# Bap1 (Ubiquitin carboxyl-terminal hydrolase BAP1) in Rattus norvegicus

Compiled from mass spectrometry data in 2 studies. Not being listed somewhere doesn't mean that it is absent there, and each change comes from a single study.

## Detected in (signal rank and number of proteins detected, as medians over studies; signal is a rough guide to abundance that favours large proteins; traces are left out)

• INS-1E cells | #5900 of 10000 (1 study)

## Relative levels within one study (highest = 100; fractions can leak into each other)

• fractions of INS-1E cells: membranes 100, whole 35, nucleus 30, cytoplasm 9

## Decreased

• thapsigargin 200 nM (24 h) vs untreated [rat INS-1E insulinoma cells]: 1.3x (n=2)

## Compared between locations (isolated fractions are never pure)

• membrane fraction vs total lysate [Rattus norvegicus INS-1E cells]: 2.3x higher (n=3)